HRG, Histidine-rich glycoprotein in Equus caballus

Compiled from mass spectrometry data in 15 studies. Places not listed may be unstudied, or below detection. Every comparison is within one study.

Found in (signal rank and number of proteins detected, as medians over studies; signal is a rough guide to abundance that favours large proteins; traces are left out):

  peritoneal fluid [rank 8 of 100 (1 study)]
  dental pulp [rank 41 of 880 (1 study)]
  endometrium [rank 74 of 2000 (1 study)]
  common digital extensor tendon [rank 120 of 3800 (1 study)]
  synovial fluid [rank 38 of 420 (2 studies, 17 to 60)]
  blood plasma [rank 20 of 110 (2 studies, 19 to 22)]
  superficial digital flexor tendon [rank 140 of 4600 (1 study)]
  deep digital flexor tendon [rank 140 of 3900 (1 study)]
  uterine fluid [rank 42 of 360 (1 study)]
  left atrium [rank 130 of 3100 (3 studies, 110 to 220)]
  right atrium [rank 160 of 3900 (2 studies, 95 to 230)]
  blood serum [rank 12 of 20 (1 study)]
  right ventricle [rank 270 of 4600 (1 study)]
  articular cartilage [rank 240 of 3000 (1 study)]
  left ventricle [rank 300 of 3600 (2 studies, 230 to 360)]
  seminal plasma [rank 220 of 550 (1 study)]

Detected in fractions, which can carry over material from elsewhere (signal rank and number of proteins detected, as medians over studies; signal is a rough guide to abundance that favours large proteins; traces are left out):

  blood plasma, depleted of abundant proteins [rank 31 of 930 (1 study)]
  synovial fluid, depleted of abundant proteins [rank 35 of 280 (1 study)]